**Pde1c – Dual specificity calcium/calmodulin-dependent 3',5'-cyclic nucleotide phosphodiesterase 1C, Rattus norvegicus [Q63421]**

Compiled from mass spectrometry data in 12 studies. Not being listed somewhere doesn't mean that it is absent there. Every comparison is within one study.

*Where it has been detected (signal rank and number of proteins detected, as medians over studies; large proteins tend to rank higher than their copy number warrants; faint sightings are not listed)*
- spinal cord  rank 1900 of 6200 (3 studies, 630 to 2400)
- brain  rank 2000 of 5500 (2 studies, 1100 to 2900)
- INS-1E cells  rank 2800 of 10000 (1 study)
- INS-1 cells  rank 2700 of 5000 (1 study)
- INS-1 832/13 cells  rank 2200 of 3200 (1 study)
- trigeminal ganglion  rank 2900 of 4800 (1 study)
- neurointermediate lobe of pituitary  rank 4000 of 7400 (2 studies, 3400 to 4500)

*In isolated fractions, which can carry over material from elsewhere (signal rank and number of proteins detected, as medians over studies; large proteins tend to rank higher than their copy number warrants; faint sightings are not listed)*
- INS-1E cells, cytoplasm  rank 1100 of 6800 (1 study)

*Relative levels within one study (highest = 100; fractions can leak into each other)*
- fractions of INS-1E cells: cytoplasm 100, whole 24, membranes 2, nucleus 2

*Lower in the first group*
- Fbxw7 siRNA knockdown vs non-targeting control siRNA — rat primary oligodendrocyte precursor cells differentiated into oligodendrocytes in culture for 72 h after siRNA electroporation — 1.5-fold (n=5)

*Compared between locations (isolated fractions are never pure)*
- cytoplasm vs total lysate — Rattus norvegicus INS-1E cells — 3-fold higher (n=3)
- membrane fraction vs total lysate — Rattus norvegicus INS-1E cells — 13-fold lower (n=3)
- nucleus vs total lysate — Rattus norvegicus INS-1E cells — 11-fold lower (n=3)
- liver vs brain — Rattus norvegicus — quantified only in brain (n=8, technical repeats)